Homo sapiens Alanine--glyoxylate aminotransferase (AGXT)

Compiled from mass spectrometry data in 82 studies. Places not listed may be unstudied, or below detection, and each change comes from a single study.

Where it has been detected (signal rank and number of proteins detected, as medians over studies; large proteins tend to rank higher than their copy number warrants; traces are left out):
- primary hepatocytes	rank 14 of 4900 (3 studies, 11 to 20)
- hepatocytes	rank 19 of 3500 (7 studies, 8 to 81)
- hepatocyte spheroids	rank 21 of 3200 (3 studies, 4 to 35)
- liver	rank 26 of 4700 (21 studies, middle half 16 to 33)
- liver spheroids	rank 38 of 3700 (2 studies, 20 to 56)
- liver microtissues	rank 71 of 1300 (1 study)
- HepaRG cells	rank 200 of 2200 (3 studies, 150 to 410)
- bile	rank 200 of 2000 (2 studies, 180 to 210)
- liver metastasis	rank 380 of 7000 (1 study)
- liver perfusate	rank 66 of 170 (1 study)
- metastatic pancreatic ductal adenocarcinoma tumor	rank 530 of 7000 (1 study)
- thrombus	rank 550 of 2300 (1 study)
- bile duct	rank 910 of 4600 (1 study)
- blood	rank 520 of 950 (1 study)
- Huh7 cells (Homo sapiens with MERS coronavirus)	rank 1500 of 6900 (1 study)
- melanoma tumor	rank 1200 of 2700 (1 study)
- HepG2 cells	rank 1900 of 6400 (18 studies, middle half 1000 to 3000)
- kidney tubulointerstitium	rank 2000 of 6800 (1 study)
- surgical drain fluid	rank 1100 of 1700 (1 study)
- HepAD38 cells	rank 2000 of 4400 (1 study)
- Huh7 cells (Homo sapiens with SARS coronavirus)	rank 2500 of 6500 (1 study)
- kidney cortex	rank 2200 of 4600 (2 studies, 2100 to 2300)
- C3A cells	rank 1900 of 3400 (1 study)
- visceral adipose tissue	rank 1700 of 2500 (1 study)
- myocardium	rank 3200 of 6000 (1 study)
- Hep3B2.1-7 cells	rank 3500 of 6600 (1 study)
- kidney	rank 3500 of 6400 (1 study)
- kidney tubules	rank 3300 of 5000 (1 study)
- Huh7 cells	rank 4500 of 7400 (3 studies, 1700 to 4900)
- Huh7 cells (Homo sapiens with Severe acute respiratory syndrome coronavirus 2)	rank 4900 of 7600 (1 study)

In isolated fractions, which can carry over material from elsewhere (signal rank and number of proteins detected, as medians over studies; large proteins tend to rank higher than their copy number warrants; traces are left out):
- liver, low-speed pellet	rank 10 of 3600 (1 study)
- liver, microsomes	rank 32 of 3800 (1 study)
- liver, RIPA-soluble fraction	rank 39 of 2200 (1 study)
- liver, mitochondria	rank 24 of 520 (1 study)
- liver, S9 fraction	rank 36 of 850 (1 study)
- liver, RIPA-insoluble fraction	rank 60 of 1600 (1 study)
- primary hepatocytes, culture medium	rank 48 of 870 (1 study)

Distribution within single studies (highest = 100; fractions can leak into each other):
- hepatocytes 100, Kupffer cells 12, hepatic stellate cells 1
- HepG2 cells 100, HuH-6 cells 62, Hep3B cells 20, Huh7 cells 7, down to SNU-182 cells 3
- HepG2 cells 100, Huh-6 cells 62, Hep3B cells 20, Huh7 cells 7, down to SNU-182 cells 3

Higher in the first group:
- TGS1 knockdown vs control shRNA — human acute myeloid leukaemia cells — quantified only in TGS1 knockdown (n=3)
- serum-free substitute vs fetal bovine serum at seeding, 3 weeks culture — 3D spheroids of primary human hepatocytes — 1.5× (n=4)
- dengue virus 2 infection vs mock, in empty-vector control cells — human Huh7.5 hepatoma cells transduced with lentivirus — 4.9× (n=5)
- day 21 of differentiation vs day 0 iPSCs — human Ff-I01 iPSCs differentiated into hepatocyte-like cells in 2D culture — 13× (n=3)
- hepatocellular carcinoma vs intrahepatic cholangiocarcinoma on normal liver — fresh-frozen tumour tissue from patients with liver or bile duct cancers — 25× (n=6)

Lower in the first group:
- middle-dose deoxynivalenol vs DMSO vehicle — differentiated human HepaRG hepatocyte-like cells — 1.6× (n=4)
- high-dose deoxynivalenol vs DMSO vehicle — differentiated human HepaRG hepatocyte-like cells — 2.3× (n=4)
- PRMT6 knockout vs none, both in JMJD5 knockout cells — human HepG2 cells — 2× (n=3)
- hepatocellular carcinoma tumor vs adjacent non-tumor tissue — liver tissue from patients with hepatocellular carcinoma — 2.2× (n=124)
- hepatocellular carcinoma tumor vs matched adjacent non-tumor tissue — liver tissue of hepatocellular carcinoma patients — 1.9× (n=8)
- lymphocyte-rich hepatocellular carcinoma vs adjacent normal tissue — formalin-fixed paraffin-embedded liver tissue from patients with hepatocellular carcinoma — 2.1× (n=13)
- severe alcohol-related hepatitis vs healthy liver — RIPA-soluble protein fraction of human liver tissue — 2.2× (n=11)

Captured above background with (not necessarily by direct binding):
- AGT-Mi-expressing cells vs untransfected cells, anti-AGT pull-down — anti-AGT immunoprecipitates from human HEK293 cells — 220× (n=3)

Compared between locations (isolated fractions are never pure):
- hepatic stellate cells vs hepatocytes — Homo sapiens — 760× lower (n=3)
- HepG2 cells vs PH5CH hepatocytes — Homo sapiens — quantified only in HepG2 (n=3)